# Homo sapiens EIF4A3 – Eukaryotic initiation factor 4A-III (entries 1 to 293 of 1173)

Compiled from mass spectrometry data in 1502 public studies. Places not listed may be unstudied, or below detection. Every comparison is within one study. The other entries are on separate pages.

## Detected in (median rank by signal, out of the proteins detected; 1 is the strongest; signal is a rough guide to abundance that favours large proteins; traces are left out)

brain organoids (Homo sapiens with Oropouche virus) — no. 54 of 5200 (1 study)
OECM-1 cells — no. 76 of 6700 (1 study)
SK-MEL-239 cells — no. 66 of 4700 (1 study)
CD8+ T cell clones — no. 61 of 2800 (1 study)
ileal surface epithelium — no. 41 of 1100 (1 study)
Flp-In T-REx 293 cells — no. 130 of 8300 (1 study)
IMR-32 cells — no. 89 of 3200 (1 study)
CHP-212 cells — no. 70 of 1900 (1 study)
iPSC-derived midbrain progenitor cells — no. 130 of 6700 (1 study)
OV231 cells — no. 140 of 7200 (1 study)
NCI-H23 cells — no. 150 of 5400 (2 studies, 65 to 230)
osteosarcoma cells — no. 170 of 7100 (1 study)
SaOS-2 cells — no. 150 of 5400 (2 studies, 30 to 270)
Huh7 xenograft tumor (Homo sapiens with Mus musculus) — no. 140 of 4400 (1 study)
JJN-3 cells — no. 190 of 8400 (1 study)
HEK293T cells (Homo sapiens with Severe acute respiratory syndrome coronavirus 2) — no. 150 of 5200 (1 study)
KYSE-270 cells — no. 190 of 8300 (1 study)
proximal tubular epithelial cells — no. 170 of 6400 (1 study)
VL-17A cells — no. 170 of 6100 (1 study)
1411H cells — no. 100 of 2100 (1 study)
JeKo-1 cells — no. 160 of 5500 (1 study)
RH36 cells — no. 150 of 4300 (1 study)
MEL202 R625G-DEG cells — no. 200 of 7900 (1 study)
cultured cancer cells — no. 210 of 8300 (1 study)
MDA-MB-435 cells — no. 100 of 2000 (1 study)
COR-L24 cells — no. 220 of 8500 (1 study)
HMy2.C1R cells — no. 210 of 7700 (1 study)
fibroblasts (Homo sapiens with Human betaherpesvirus 5) — no. 200 of 6900 (1 study)
SU.86.86 cells — no. 220 of 7900 (1 study)
Flp-In 293 cells — no. 220 of 7700 (1 study)
urothelial tumoroids — no. 150 of 3800 (1 study)
LUHMES cells — no. 180 of 4700 (2 studies, 95 to 260)
HepAD38 cells — no. 170 of 4400 (1 study)
PEO1 cells — no. 210 of 6300 (1 study)
TT cells — no. 240 of 8100 (1 study)
cortical plate — no. 130 of 2600 (1 study)
N/TERT-1 keratinocytes — no. 220 of 6900 (1 study)
OV81.2 cells — no. 230 of 7200 (1 study)
MAST109 cells — no. 260 of 8700 (1 study)
CD4+ CAR-T cells — no. 200 of 5100 (1 study)
ventricular zone — no. 140 of 2600 (1 study)
peripheral blood leukemia cells — no. 210 of 5600 (3 studies, 210 to 220)
MD55A3 cells — no. 250 of 7700 (1 study)
trophectoderm-like cells — no. 260 of 8600 (1 study)
GP2d cells — no. 230 of 6200 (1 study)
SCC13 cells — no. 190 of 4400 (1 study)
Huh7 cells (Homo sapiens with MERS coronavirus) — no. 240 of 6900 (1 study)
Mast97 cells — no. 280 of 8700 (1 study)
Merkel cell carcinoma xenograft tumor (Homo sapiens with Mus musculus) — no. 310 of 11000 (1 study)
SK-N-BE(2) cells (Homo sapiens with Human alphaherpesvirus 3) — no. 230 of 5600 (1 study)
CD34+ hematopoietic stem/progenitor cells — no. 260 of 7000 (1 study)
WaGa cells (Homo sapiens with Merkel cell polyomavirus) — no. 200 of 4200 (1 study)
HCT116 cells — no. 220 of 4900 (33 studies, middle half 160 to 310)
KCNR cells — no. 290 of 8700 (1 study)
peripheral blood AML blasts — no. 230 of 5500 (1 study)
Huh7 cells (Homo sapiens with SARS coronavirus) — no. 250 of 6500 (1 study)
NCI-H660 cells — no. 310 of 9500 (1 study)
pluripotent stem cells — no. 240 of 5600 (1 study)
THP-1 macrophages (Homo sapiens with Vaccinia virus) — no. 270 of 7200 (1 study)
medulloblastoma tumor — no. 290 of 8300 (1 study)
LS180 cells — no. 340 of 11000 (1 study)
QBI-293 cells — no. 270 of 7000 (1 study)
MKL-1 cells (Homo sapiens with Merkel cell polyomavirus) — no. 200 of 3900 (1 study)
CuFi-5 cells — no. 200 of 3700 (1 study)
293T cells (Homo sapiens with Severe acute respiratory syndrome coronavirus 2) — no. 290 of 7600 (1 study)
urothelial tumor cells — no. 200 of 3700 (1 study)
stem cell-derived cerebral organoids — no. 250 of 5600 (1 study)
HEK293 Flp-In cells — no. 320 of 8400 (1 study)
Hep3B2.1-7 cells — no. 280 of 6600 (1 study)
293T cells — no. 260 of 5400 (2 studies, 250 to 270)
CD34+ bone marrow cells — no. 220 of 4100 (1 study)
NALM-6 cells — no. 320 of 8100 (1 study)
A431 cells — no. 280 of 6200 (4 studies, 160 to 540)
U1 cells (Homo sapiens with Human immunodeficiency virus 1) — no. 290 of 6400 (1 study)
cervical squamous cell carcinoma cells — no. 290 of 6300 (1 study)
SKOV3-IP1 cells — no. 280 of 6300 (1 study)
AML blasts — no. 270 of 5800 (2 studies, 190 to 360)
Hs 578T cells — no. 270 of 5600 (2 studies, 160 to 380)
mammary xenograft tumor (Homo sapiens with Mus musculus) — no. 330 of 8100 (1 study)
T-REx-293 cells — no. 310 of 7100 (2 studies, 240 to 380)
iPSC-derived astrocytes (Homo sapiens with JC polyomavirus) — no. 320 of 7600 (1 study)
DLD-1 cells — no. 230 of 3800 (9 studies, middle half 200 to 260)
UM-UC-3 cells — no. 240 of 4100 (2 studies, 160 to 310)
HUVEC-CS cells — no. 290 of 5900 (1 study)
acute myeloid leukemia cells — no. 250 of 4300 (1 study)
colon cancer cells — no. 300 of 6100 (1 study)
embryonic stem cells — no. 320 of 7100 (6 studies, 150 to 380)
Jurkat cells — no. 280 of 5600 (19 studies, middle half 250 to 370)
medulloblastoma — no. 330 of 7700 (2 studies, 280 to 390)
induced pluripotent stem cells — no. 320 of 7000 (20 studies, middle half 270 to 450)
OMM2.3 cells — no. 220 of 3300 (1 study)
HAP1 cells — no. 330 of 7000 (11 studies, middle half 260 to 490)
KBM-7 cells — no. 350 of 7500 (1 study)
BT-549 cells — no. 310 of 5900 (4 studies, 200 to 410)
C-33 A cells — no. 150 of 1400 (1 study)
T-ALL cells — no. 280 of 4800 (2 studies, 230 to 330)
PNT1A cells — no. 290 of 5300 (1 study)
NCI-H929 cells — no. 370 of 8500 (1 study)
iPSC-derived podocytes — no. 240 of 3400 (1 study)
SW1463 cells — no. 380 of 8600 (1 study)
iPSC-derived neural stem cells (Homo sapiens with Dengue virus) — no. 160 of 1500 (1 study)
HSMM-C3 cells — no. 260 of 4100 (1 study)
451Lu cells — no. 260 of 4000 (1 study)
A549 cells (Homo sapiens with Human adenovirus C serotype 5) — no. 310 of 5600 (1 study)
HEK293T cells — no. 300 of 5100 (48 studies, middle half 190 to 410)
BJ fibroblasts — no. 210 of 2500 (1 study)
HEK293A cells — no. 280 of 4400 (1 study)
BLM cells — no. 370 of 7700 (1 study)
THP-1 cells (Homo sapiens with Semliki Forest virus) — no. 290 of 4900 (1 study)
Ramos cells — no. 280 of 4500 (5 studies, 37 to 500)
EGI-1 cells — no. 320 of 5800 (1 study)
SiHa cells — no. 160 of 1400 (1 study)
NT2 cells — no. 330 of 6100 (2 studies, 250 to 410)
SK-BR-3 cells — no. 320 of 5600 (3 studies, 260 to 460)
2102Ep cells — no. 240 of 3200 (1 study)
OCI cells — no. 230 of 2900 (1 study)
naive T cells — no. 320 of 5400 (1 study)
Ewing sarcoma cells — no. 370 of 7300 (1 study)
LPS141 cells — no. 350 of 6600 (1 study)
giant cell tumor of bone cells — no. 360 of 7000 (1 study)
DU145 cells — no. 340 of 6200 (2 studies, 320 to 360)
Huh1 cells — no. 330 of 5900 (2 studies, 250 to 420)
C1R cells — no. 210 of 2200 (1 study)
iPSC-derived neural cells — no. 400 of 8300 (1 study)
lentoid bodies — no. 410 of 8700 (1 study)
SK-N-BE(2) cells — no. 360 of 6600 (2 studies, 230 to 480)
memory T cells — no. 330 of 5500 (1 study)
skin tumor — no. 260 of 3500 (2 studies, 230 to 290)
RD cells — no. 390 of 7700 (2 studies, 240 to 550)
iPSC-derived cardiac cells — no. 370 of 6800 (1 study)
SW48 cells — no. 260 of 3400 (1 study)
naive pluripotent stem cells — no. 300 of 4300 (1 study)
HEK293 cells — no. 330 of 5300 (54 studies, middle half 250 to 420)
pancreatic stellate cells — no. 300 of 4200 (1 study)
induced neurons — no. 350 of 5900 (5 studies, 290 to 750)
GSC456 glioblastoma stem cells — no. 380 of 7000 (1 study)
SH-SY5Y cells — no. 390 of 7100 (16 studies, middle half 310 to 500)
RKO cells — no. 340 of 5200 (9 studies, middle half 280 to 500)
HL-60 cells — no. 310 of 4600 (6 studies, 110 to 390)
Kasumi-1 cells — no. 310 of 4500 (3 studies, 250 to 610)
HepG2 cells — no. 360 of 6000 (20 studies, middle half 320 to 510)
SUP-T1 cells — no. 240 of 2700 (2 studies, 240 to 250)
SK-MEL-28 cells — no. 390 of 7000 (2 studies, 320 to 450)
H1299 cells — no. 400 of 7300 (3 studies, 250 to 500)
TEX cells — no. 380 of 6800 (1 study)
HMC3 cells — no. 420 of 8100 (2 studies, 190 to 650)
SW620 cells — no. 330 of 5000 (6 studies, 210 to 540)
CD4+CCR6+ T cells — no. 330 of 5000 (1 study)
OCI-AML3 cells — no. 310 of 4300 (3 studies, 230 to 590)
MFM223 and MDA-MB-231 cells — no. 390 of 6900 (1 study)
tumor pericytes — no. 350 of 5600 (1 study)
KARPAS-45 cells — no. 280 of 3400 (1 study)
SW480 cells — no. 380 of 6500 (9 studies, middle half 340 to 410)
ERα-CALUX cells — no. 330 of 4700 (1 study)
SCaBER cells — no. 350 of 5400 (1 study)
IGROV1 cells — no. 340 of 5200 (1 study)
PeTa cells — no. 290 of 3700 (1 study)
HPB-ALL cells — no. 280 of 3200 (1 study)
ALL-SIL cells — no. 280 of 3300 (1 study)
imBMEP-A cells — no. 290 of 3500 (1 study)
CD8+ CAR-T cells — no. 390 of 6400 (1 study)
OCI-AML2 cells — no. 350 of 5200 (2 studies, 91 to 610)
CD4+ T cells — no. 350 of 5200 (4 studies, 130 to 1100)
bone marrow leukemic blasts — no. 230 of 2200 (1 study)
neuroblastoma cells — no. 250 of 2700 (2 studies, 170 to 340)
MIA PaCa-2 cells — no. 350 of 5000 (12 studies, middle half 280 to 470)
LS1034 cells — no. 440 of 7900 (1 study)
HD-MB03 cells — no. 320 of 4300 (2 studies, 260 to 380)
AC16 cells — no. 400 of 6500 (2 studies, 320 to 480)
WM-266-4 cells — no. 250 of 2500 (1 study)
Calu-3 cells — no. 430 of 7400 (2 studies, 270 to 590)
NCI-H2030 cells — no. 370 of 5600 (2 studies, 300 to 450)
SNU-423 cells — no. 410 of 6600 (1 study)
WPMY-1 cells — no. 280 of 3100 (1 study)
SW1710 cells — no. 260 of 2500 (1 study)
pancreatic duct-like organoids — no. 370 of 5200 (2 studies, 350 to 380)
hematopoietic stem cells — no. 300 of 3500 (1 study)
SK-MEL-2 cells — no. 420 of 6600 (1 study)
KG-1 cells — no. 400 of 6000 (1 study)
MDA-MB-468 cells — no. 380 of 5600 (5 studies, 240 to 560)
SK-MEL-147 cells — no. 460 of 8000 (1 study)
HK-2 cells — no. 350 of 4600 (2 studies, 260 to 440)
NB4 cells — no. 360 of 4900 (2 studies, 250 to 480)
Burkitt lymphoma tumor — no. 360 of 4900 (1 study)
Expi293F cells — no. 300 of 3400 (1 study)
HFF-1 cells (Homo sapiens with Human betaherpesvirus 5) — no. 370 of 5100 (1 study)
neural stem cell spheroids — no. 270 of 2600 (1 study)
22Rv1 cells — no. 380 of 5100 (8 studies, middle half 280 to 540)
liver sinusoidal endothelial cells — no. 440 of 6800 (1 study)
SUM159PT cells — no. 390 of 5600 (6 studies, 220 to 890)
iPSC-derived neural stem cells — no. 200 of 1500 (1 study)
JHOC-5 cells — no. 440 of 6900 (2 studies, 430 to 450)
LNCaP-abl cells — no. 230 of 1900 (1 study)
IMR-90 cells — no. 460 of 7500 (1 study)
H1792 cells — no. 290 of 2900 (1 study)
P12-ICHIKAWA cells — no. 310 of 3300 (1 study)
K029A cells — no. 430 of 6600 (1 study)
monocytes (Homo sapiens with Zika virus) — no. 280 of 2800 (1 study)
differentiated neurons — no. 300 of 3200 (1 study)
peripheral blood leukocytes — no. 340 of 4100 (1 study)
intestine — no. 270 of 2600 (1 study)
MelJuSo cells — no. 380 of 5000 (2 studies, 330 to 440)
LN-18 cells — no. 260 of 2300 (1 study)
cortical organoids — no. 370 of 4800 (5 studies, 130 to 500)
K562 cells — no. 420 of 5900 (24 studies, middle half 330 to 540)
OVSAHO cells — no. 380 of 5000 (1 study)
KM12SM cells — no. 440 of 6700 (1 study)
MOLT-4 cells — no. 410 of 5600 (2 studies, 260 to 560)
neural stem cells — no. 500 of 8400 (2 studies, 380 to 620)
TIG-3 cells — no. 450 of 6700 (1 study)
LOUCY cells — no. 330 of 3600 (1 study)
embryo — no. 190 of 1200 (1 study)
HSB-2 cells — no. 320 of 3300 (1 study)
CCRF-CEM cells — no. 330 of 3600 (1 study)
LN-229 cells — no. 250 of 2000 (2 studies, 190 to 300)
NCI-H1568 cells — no. 470 of 7200 (1 study)
MDA-MB-231-LM2 cells — no. 410 of 5600 (1 study)
LS174T cells — no. 380 of 4700 (2 studies, 360 to 410)
1321N1 cells — no. 580 of 11000 (1 study)
BPH1 cells — no. 220 of 1600 (1 study)
honeycomb cyst airway — no. 330 of 3500 (1 study)
cerebral organoids — no. 410 of 5400 (9 studies, middle half 390 to 510)
rectal cancer — no. 350 of 4000 (1 study)
A375R cells — no. 420 of 5600 (1 study)
SK-N-SH cells (Homo sapiens with West Nile virus) — no. 320 of 3200 (1 study)
PEER cells — no. 330 of 3400 (1 study)
Calu-3 cells (Homo sapiens with Severe acute respiratory syndrome coronavirus 2) — no. 480 of 7400 (4 studies, 290 to 640)
MNT-1 cells — no. 430 of 5800 (2 studies, 420 to 430)
Huh7 cells — no. 460 of 6900 (13 studies, middle half 420 to 630)
MV4-11 cells — no. 450 of 6300 (6 studies, 27 to 640)
A431/CCKBR cells — no. 330 of 3500 (1 study)
T cells — no. 340 of 3700 (7 studies, 110 to 760)
HCCLM3 cells — no. 430 of 5800 (1 study)
SK-N-SH cells (Homo sapiens with Japanese encephalitis virus) — no. 320 of 3200 (1 study)
patient-derived tumoroids — no. 460 of 6600 (1 study)
small airway — no. 290 of 2600 (1 study)
ES-2 cells — no. 390 of 4800 (1 study)
gastric cancer cell lines — no. 490 of 7500 (1 study)
SK-N-SH cells — no. 330 of 3300 (1 study)
A673 cells — no. 440 of 5900 (2 studies, 380 to 500)
iPSC-derived dopaminergic neurons — no. 540 of 8800 (1 study)
MOLT-16 cells — no. 330 of 3400 (1 study)
A375 cells — no. 440 of 5800 (15 studies, middle half 360 to 600)
MCF7 cells — no. 370 of 4100 (38 studies, middle half 230 to 500)
mobilized peripheral blood CD34+ cells — no. 520 of 8300 (1 study)
neural progenitor cells — no. 440 of 5700 (5 studies, 130 to 540)
iPSC-derived cardiomyocyte differentiation culture — no. 380 of 4400 (1 study)
A549-ACE2 cells (Homo sapiens with Severe acute respiratory syndrome coronavirus 2) — no. 440 of 5700 (3 studies, 400 to 470)
iPS cells — no. 340 of 3400 (5 studies, 250 to 590)
microglia — no. 500 of 7200 (1 study)
epidermal keratinocytes — no. 340 of 3400 (2 studies)
A549 cells (Homo sapiens with Influenza B virus) — no. 430 of 5300 (1 study)
LM3 cells — no. 420 of 5300 (1 study)
colorectal adenoma — no. 420 of 5200 (2 studies, 310 to 530)
1BR3-hTERT cells — no. 510 of 7400 (1 study)
melanoma — no. 510 of 7300 (3 studies, 240 to 750)
THP-1 cells — no. 400 of 4400 (20 studies, middle half 300 to 500)
SK-HEP-1 cells — no. 360 of 3600 (1 study)
DKFZ-BT66 cells — no. 450 of 5700 (1 study)
A1847 cells — no. 400 of 4400 (1 study)
A2780 cells — no. 470 of 6100 (4 studies, 380 to 660)
KM12C cells — no. 500 of 6800 (1 study)
iPSC-derived neural stem cells (Homo sapiens with Zika virus) — no. 230 of 1500 (1 study)
fibroblasts (Homo sapiens with human cytomegalovirus) — no. 490 of 6600 (1 study)
HaCaT cells (Homo sapiens with Human alphaherpesvirus 1) — no. 460 of 5800 (1 study)
cultured breast cell line — no. 500 of 6900 (1 study)
Mono-Mac-6 cells — no. 470 of 6000 (1 study)
lymphoma cell lines — no. 580 of 9100 (1 study)
U2OS cells — no. 420 of 4800 (20 studies, middle half 310 to 720)
stratum corneum — no. 360 of 3500 (1 study)
SIG-M5 cells — no. 470 of 5800 (1 study)
D283 Med cells — no. 600 of 9600 (1 study)
neurons — no. 470 of 5800 (1 study)
endothelial cells — no. 320 of 2700 (2 studies, 260 to 380)
EA.hy926 cells — no. 550 of 7900 (2 studies, 470 to 630)
PLB-985 cells — no. 480 of 5900 (1 study)
iPSC-derived cortical neurons — no. 460 of 5500 (2 studies, 340 to 570)
A549-ACE2 cells — no. 470 of 5700 (3 studies, 390 to 500)
breast cell lines — no. 300 of 2300 (1 study)
activated CD4+ T cells — no. 370 of 3400 (1 study)
H9 embryonic stem cells — no. 420 of 4600 (1 study)
low-grade serous ovarian cancer cells — no. 360 of 3400 (1 study)
iPSC-derived endothelial cells — no. 520 of 6700 (1 study)
leukemic stem/progenitor cells — no. 560 of 7800 (1 study)
mesangial cells — no. 520 of 6800 (1 study)
Caco-2 cells — no. 420 of 4500 (7 studies, 300 to 1500)
neuroepithelial stem cells — no. 360 of 3200 (1 study)
testis — no. 400 of 3900 (2 studies, 300 to 500)
OCI-AML5 cells — no. 490 of 5900 (1 study)
Caco-2 cells (Homo sapiens with Severe acute respiratory syndrome coronavirus 2) — no. 460 of 5100 (4 studies, 320 to 870)
chronic lymphocytic leukemia cells — no. 400 of 3800 (3 studies, 320 to 600)
H441 cells — no. 560 of 7600 (3 studies, 340 to 750)
PSN1 cells — no. 610 of 8900 (1 study)